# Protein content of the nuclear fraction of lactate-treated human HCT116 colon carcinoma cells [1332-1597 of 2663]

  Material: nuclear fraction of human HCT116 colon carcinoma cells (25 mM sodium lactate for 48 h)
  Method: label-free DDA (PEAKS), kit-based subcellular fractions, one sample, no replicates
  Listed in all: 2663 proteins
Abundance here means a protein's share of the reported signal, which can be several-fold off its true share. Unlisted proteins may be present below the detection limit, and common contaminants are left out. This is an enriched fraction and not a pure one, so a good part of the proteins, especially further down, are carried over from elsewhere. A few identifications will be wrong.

  TARS1 | 26 ppm, usual location: cytoplasm
  POLR1C | 26 ppm, usual location: nucleus and nucleolus
  GNAI1 | 26 ppm, usual location: nucleus and cytoplasm
  MBD3 | 26 ppm, usual location: nucleus and chromosome
  ORC5 | 26 ppm, usual location: nucleus and chromosome
  CLPX | 26 ppm, usual location: mitochondrion
  CEBPB | 26 ppm, usual location: nucleus and cytoplasm
  CGN | 26 ppm, usual location: cell junction and tight junction
  CLPTM1L | 26 ppm, usual location: endoplasmic reticulum
  PHRF1 | 26 ppm
  FRG1 | 26 ppm, usual location: nucleus and cajal body
  AKAP17A | 26 ppm, usual location: nucleus
  MMGT1 | 26 ppm, usual location: endoplasmic reticulum and Golgi
  GNAI2 | 26 ppm, usual location: cytoplasm and cytoskeleton
  ENY2 | 26 ppm, usual location: nucleus and nucleoplasm
  DENR | 25 ppm, usual location: cytoplasm
  MTF2 | 25 ppm, usual location: nucleus
  ZNF740 | 25 ppm, usual location: nucleus
  TRIM27 | 25 ppm, usual location: nucleus and cytoplasm
  ERI1 | 25 ppm, usual location: cytoplasm and nucleus
  PRDX5 | 25 ppm, usual location: mitochondrion and cytoplasm
  INTS11 | 25 ppm, usual location: nucleus and cytoplasm
  KRT87P | 25 ppm
  STRBP | 25 ppm, usual location: cytoplasm
  WDR82 | 25 ppm, usual location: nucleus and chromosome
  DLAT | 25 ppm, usual location: mitochondrion
  MYO18A | 25 ppm, usual location: Golgi and cytoplasm
  FAM98A | 25 ppm
  SNX9 | 25 ppm, usual location: cytoplasmic vesicle membrane and cell membrane
  RFX1 | 25 ppm, usual location: nucleus
  INTS13 | 25 ppm, usual location: nucleus and cytoplasm
  SAMD1 | 25 ppm, usual location: nucleus and chromosome
  IBA57 | 25 ppm, usual location: mitochondrion
  RPS27L | 25 ppm
  EXOSC2 | 25 ppm, usual location: cytoplasm and nucleus
  ZNF24 | 25 ppm, usual location: nucleus
  ZNF592 | 25 ppm, usual location: nucleus
  NDUFB3 | 25 ppm, usual location: mitochondrion
  CDK5RAP3 | 25 ppm, usual location: endoplasmic reticulum and cytoplasm
  MSH2 | 25 ppm, usual location: nucleus and chromosome
  DRG1 | 25 ppm, usual location: nucleus and cytoplasm
  INTS9 | 25 ppm, usual location: nucleus and cytoplasm
  ORC3 | 25 ppm, usual location: nucleus and chromosome
  RPRD2 | 24 ppm
  VIRMA | 24 ppm, usual location: nucleus and nucleoplasm
  ACOX1 | 24 ppm, usual location: peroxisome
  SRPK1 | 24 ppm, usual location: cytoplasm and nucleus
  TFB1M | 24 ppm, usual location: mitochondrion
  ZNF346 | 24 ppm, usual location: nucleus and nucleolus
  BRD3 | 24 ppm, usual location: nucleus and chromosome
  RLF | 24 ppm, usual location: nucleus
  KNOP1 | 24 ppm, usual location: nucleus and nucleolus
  AP2A2 | 24 ppm, usual location: cell membrane and membrane
  ATF1 | 24 ppm, usual location: nucleus
  ESYT1 | 24 ppm, usual location: endoplasmic reticulum and cell membrane
  SOAT1 | 24 ppm, usual location: endoplasmic reticulum
  C5orf24 | 24 ppm
  PPIL3 | 24 ppm
  CCDC124 | 24 ppm, usual location: cytoplasm and cytoskeleton
  EMC2 | 24 ppm, usual location: endoplasmic reticulum
  ST14 | 24 ppm, usual location: membrane
  MED17 | 24 ppm, usual location: nucleus
  EDF1 | 24 ppm, usual location: cytoplasm and nucleus
  EIF3A | 24 ppm, usual location: cytoplasm
  SCFD1 | 24 ppm, usual location: cytoplasm and endoplasmic reticulum
  RDH13 | 24 ppm, usual location: mitochondrion
  MT-ND5 | 24 ppm, usual location: mitochondrion
  CSE1L | 24 ppm, usual location: cytoplasm and nucleus
  TPM3 | 24 ppm, usual location: cytoplasm and cytoskeleton
  AKAP9 | 24 ppm, usual location: Golgi and cytoplasm
  CCDC12 | 24 ppm
  PCNP | 24 ppm, usual location: nucleus
  PIGS | 24 ppm, usual location: endoplasmic reticulum
  SLX9 | 24 ppm, usual location: nucleus and nucleolus
  IARS1 | 24 ppm, usual location: cytoplasm and cytosol
  MCU | 23 ppm, usual location: mitochondrion
  PICALM | 23 ppm, usual location: cell membrane and membrane
  CAND1 | 23 ppm, usual location: cytoplasm and nucleus
  MESD | 23 ppm, usual location: endoplasmic reticulum
  TUBG1 | 23 ppm, usual location: cytoplasm and cytoskeleton
  ARID1B | 23 ppm, usual location: nucleus
  PHC2 | 23 ppm, usual location: nucleus
  EIF3E | 23 ppm, usual location: cytoplasm and nucleus
  RING1 | 23 ppm, usual location: nucleus
  PABPC4 | 23 ppm, usual location: cytoplasm
  SMC5 | 23 ppm, usual location: nucleus and chromosome
  ZBTB20 | 22 ppm, usual location: nucleus
  OXA1L | 22 ppm, usual location: mitochondrion
  TMED9 | 22 ppm, usual location: endoplasmic reticulum and Golgi
  MTHFD1 | 22 ppm, usual location: cytoplasm
  RETSAT | 22 ppm, usual location: endoplasmic reticulum
  EIF3L | 22 ppm, usual location: cytoplasm
  NOP53 | 22 ppm, usual location: nucleus and nucleolus
  ZCCHC7 | 22 ppm, usual location: nucleus and nucleolus
  BAIAP2 | 22 ppm, usual location: cytoplasm and membrane
  MED23 | 22 ppm, usual location: nucleus
  SLIRP | 22 ppm, usual location: mitochondrion and nucleus
  PNPLA6 | 22 ppm, usual location: endoplasmic reticulum
  THYN1 | 22 ppm, usual location: nucleus
  LONP1 | 22 ppm, usual location: mitochondrion
  ACAA2 | 22 ppm, usual location: mitochondrion
  NAT14 | 22 ppm, usual location: membrane
  AFG2B | 22 ppm, usual location: cytoplasm and cytoskeleton
  PTGES2 | 22 ppm, usual location: Golgi and cytoplasm
  ARF3 | 21 ppm, usual location: Golgi and cytoplasm
  ARF1 | 21 ppm, usual location: Golgi and synapse
  MPRIP | 21 ppm, usual location: cytoplasm and cytoskeleton
  EIF3D | 21 ppm, usual location: cytoplasm
  RBM6 | 21 ppm, usual location: nucleus
  G3BP2 | 21 ppm, usual location: cytoplasm and stress granule
  ADAM9 | 21 ppm, usual location: cell membrane and secreted
  LAMC1 | 21 ppm, usual location: secreted and extracellular space
  GNAS | 21 ppm, usual location: cell membrane and apical cell membrane
  COL18A1 | 21 ppm, usual location: secreted and extracellular space
  PDF | 21 ppm, usual location: mitochondrion
  SLC25A19 | 21 ppm, usual location: mitochondrion
  CBX4 | 21 ppm, usual location: nucleus
  ZKSCAN1 | 21 ppm, usual location: nucleus
  CUSTOS | 21 ppm, usual location: nucleus
  DDX50 | 21 ppm, usual location: nucleus and nucleolus
  TMX1 | 20 ppm, usual location: endoplasmic reticulum and mitochondrion
  USF1 | 20 ppm, usual location: nucleus
  TOMM6 | 20 ppm, usual location: mitochondrion
  SELENOO | 20 ppm, usual location: mitochondrion
  RHOA | 20 ppm, usual location: cell membrane and cytoplasm
  SART3 | 20 ppm, usual location: nucleus and nucleoplasm
  BEND3 | 20 ppm, usual location: nucleus and nucleolus
  RAB10 | 20 ppm, usual location: cytoplasmic vesicle membrane and Golgi
  TRMT112 | 20 ppm, usual location: nucleus and nucleoplasm
  ZNF428 | 20 ppm
  NFYA | 20 ppm, usual location: nucleus
  GTF3C3 | 20 ppm, usual location: nucleus
  FAM3C | 20 ppm, usual location: secreted and cytoplasmic vesicle
  MED19 | 20 ppm, usual location: nucleus
  HIGD2A | 20 ppm, usual location: mitochondrion
  LLGL2 | 20 ppm, usual location: cytoplasm
  MRPL54 | 20 ppm, usual location: mitochondrion
  TPT1 | 20 ppm, usual location: cytoplasm
  APOOL | 20 ppm, usual location: mitochondrion
  SLC27A2 | 20 ppm, usual location: endoplasmic reticulum and peroxisome
  TFAP2A | 20 ppm, usual location: nucleus
  AP3B1 | 20 ppm, usual location: cytoplasmic vesicle and clathrin-coated vesicle membrane
  POLR1B | 20 ppm, usual location: nucleus and nucleolus
  UQCRQ | 20 ppm, usual location: mitochondrion
  INTS8 | 20 ppm, usual location: nucleus and chromosome
  NUP42 | 20 ppm, usual location: nucleus and nuclear pore complex
  RB1 | 20 ppm, usual location: nucleus and cytoplasm
  MAFF | 20 ppm, usual location: nucleus
  SEPTIN11 | 20 ppm, usual location: cytoplasm and cytoskeleton
  USP36 | 20 ppm, usual location: nucleus and nucleolus
  GART | 20 ppm
  NME2 | 20 ppm, usual location: cytoplasm and cell projection
  CAAP1 | 19 ppm
  OXSM | 19 ppm, usual location: mitochondrion
  TCEA1 | 19 ppm, usual location: nucleus
  RNGTT | 19 ppm, usual location: nucleus
  GSTK1 | 19 ppm, usual location: peroxisome
  RAP1B | 19 ppm, usual location: cell membrane and cytoplasm
  EIF4G1 | 19 ppm, usual location: cytoplasm and nucleus
  TAF4 | 19 ppm, usual location: nucleus
  PGRMC1 | 19 ppm, usual location: microsome membrane and smooth endoplasmic reticulum membrane
  CENPB | 19 ppm, usual location: nucleus and chromosome
  GNG12 | 19 ppm, usual location: cell membrane
  LRPAP1 | 19 ppm, usual location: rough endoplasmic reticulum lumen and endoplasmic reticulum
  LARS1 | 19 ppm, usual location: cytoplasm
  CEPT1 | 19 ppm, usual location: endoplasmic reticulum and nucleus
  CDYL | 19 ppm, usual location: nucleus and chromosome
  GRHL2 | 18 ppm, usual location: nucleus and membrane
  INTS10 | 18 ppm, usual location: nucleus
  MYH14 | 18 ppm
  PSMD2 | 18 ppm
  ZCRB1 | 18 ppm, usual location: nucleus and nucleoplasm
  YWHAQ | 18 ppm, usual location: cytoplasm
  PREB | 18 ppm, usual location: endoplasmic reticulum and nucleus
  ZC3H13 | 18 ppm, usual location: nucleus and nucleoplasm
  MAP1S | 18 ppm, usual location: nucleus and cytoplasm
  BAIAP2L1 | 18 ppm, usual location: cytoplasm and cytoskeleton
  SP3 | 18 ppm, usual location: nucleus and pml body
  TPP1 | 18 ppm, usual location: lysosome and melanosome
  ELOC | 18 ppm, usual location: nucleus
  SYF2 | 18 ppm, usual location: nucleus
  UQCR10 | 18 ppm, usual location: mitochondrion
  CACTIN | 18 ppm, usual location: nucleus and cytoplasm
  RPP38 | 18 ppm, usual location: nucleus and nucleolus
  TOE1 | 18 ppm, usual location: nucleus and nucleolus
  MPHOSPH6 | 18 ppm, usual location: nucleus and nucleolus
  COX6C | 18 ppm, usual location: mitochondrion
  FBXO11 | 18 ppm, usual location: nucleus and chromosome
  CS | 18 ppm, usual location: mitochondrion
  NOL8 | 18 ppm, usual location: nucleus and nucleolus
  EHHADH | 18 ppm, usual location: peroxisome
  ING5 | 18 ppm, usual location: nucleus and chromosome
  DNAJC3 | 18 ppm, usual location: endoplasmic reticulum
  LSM6 | 17 ppm, usual location: cytoplasm and nucleus
  RAI14 | 17 ppm, usual location: cytoplasm and cytoskeleton
  RBBP6 | 17 ppm, usual location: nucleus and nucleolus
  KIFC1 | 17 ppm, usual location: nucleus and cytoplasm
  CDC42 | 17 ppm, usual location: cell membrane and cytoplasm
  COLGALT1 | 17 ppm, usual location: endoplasmic reticulum
  ALKBH5 | 17 ppm, usual location: nucleus
  PISD | 17 ppm, usual location: mitochondrion and cytoplasm
  TRIM72 | 17 ppm, usual location: cell membrane and sarcolemma
  SRSF8 | 17 ppm, usual location: nucleus
  MRPS9 | 17 ppm, usual location: mitochondrion
  GNAI3 | 17 ppm, usual location: cytoplasm and cell membrane
  ACTR2 | 17 ppm, usual location: cytoplasm and cytoskeleton
  MICOS13 | 17 ppm, usual location: mitochondrion
  PAICS | 17 ppm
  ISG20L2 | 17 ppm, usual location: nucleus and nucleolus
  AIFM2 | 17 ppm, usual location: lipid droplet and cell membrane
  EI24 | 17 ppm, usual location: nucleus and cytoplasm
  SIGMAR1 | 17 ppm, usual location: nucleus and cytoplasmic vesicle
  TXNL4A | 17 ppm, usual location: nucleus
  TXNL1 | 17 ppm, usual location: cytoplasm and nucleus
  SPTLC1 | 17 ppm, usual location: endoplasmic reticulum
  EP400 | 17 ppm, usual location: nucleus
  STRAP | 17 ppm, usual location: cytoplasm and nucleus
  MT-ATP6 | 17 ppm, usual location: mitochondrion
  NR2C2 | 16 ppm, usual location: nucleus
  TM7SF2 | 16 ppm, usual location: microsome membrane and endoplasmic reticulum
  POLR2J | 16 ppm, usual location: nucleus
  BUD13 | 16 ppm, usual location: nucleus
  CGGBP1 | 16 ppm, usual location: nucleus
  EXOC7 | 16 ppm, usual location: cytoplasm and cytosol
  RAB35 | 16 ppm, usual location: cell membrane and membrane
  TCF20 | 16 ppm, usual location: nucleus
  NFIX | 16 ppm, usual location: nucleus
  MRGBP | 16 ppm, usual location: nucleus
  S100A11 | 16 ppm, usual location: cytoplasm and nucleus
  UBQLN4 | 16 ppm, usual location: nucleus and cytoplasm
  NSMCE4A | 16 ppm, usual location: nucleus and chromosome
  TAF2 | 16 ppm, usual location: nucleus
  AP2S1 | 16 ppm, usual location: cell membrane and membrane
  PAXX | 16 ppm, usual location: nucleus and chromosome
  ARPC2 | 16 ppm, usual location: cytoplasm and cytoskeleton
  PPP1R8 | 16 ppm, usual location: nucleus and cytoplasm
  AP3S1 | 16 ppm, usual location: Golgi and cytoplasmic vesicle membrane
  BCKDK | 16 ppm, usual location: mitochondrion
  PSMC3 | 16 ppm, usual location: cytoplasm and nucleus
  SQLE | 16 ppm, usual location: microsome membrane and endoplasmic reticulum
  DAP3 | 16 ppm, usual location: mitochondrion
  ZBTB7A | 16 ppm, usual location: nucleus
  YWHAG | 16 ppm, usual location: cytoplasm and cytosol
  PSMC6 | 16 ppm, usual location: cytoplasm and nucleus
  CDC27 | 16 ppm, usual location: nucleus and cytoplasm
  LENG8 | 16 ppm
  PDP1 | 16 ppm, usual location: mitochondrion
  MRPL11 | 16 ppm, usual location: mitochondrion
  BTAF1 | 16 ppm, usual location: nucleus
  FKBP2 | 16 ppm, usual location: endoplasmic reticulum
  GPX8 | 16 ppm, usual location: membrane
  PIGT | 15 ppm, usual location: endoplasmic reticulum
  MPG | 15 ppm, usual location: cytoplasm and mitochondrion
  RBMXL1 | 15 ppm, usual location: nucleus
  ANAPC7 | 15 ppm, usual location: cytoplasm and cytoskeleton
  LAMB1 | 15 ppm, usual location: secreted and extracellular space
  MED21 | 15 ppm, usual location: nucleus
  EMC6 | 15 ppm, usual location: endoplasmic reticulum
  ENDOG | 15 ppm, usual location: mitochondrion
  TPM4 | 15 ppm, usual location: cytoplasm and cytoskeleton
  HMGN5 | 15 ppm, usual location: nucleus
  POGLUT1 | 15 ppm, usual location: endoplasmic reticulum
  HS2ST1 | 15 ppm, usual location: Golgi
  DPF3 | 15 ppm, usual location: nucleus
  ZFP91 | 15 ppm, usual location: nucleus
  POLB | 15 ppm, usual location: nucleus and cytoplasm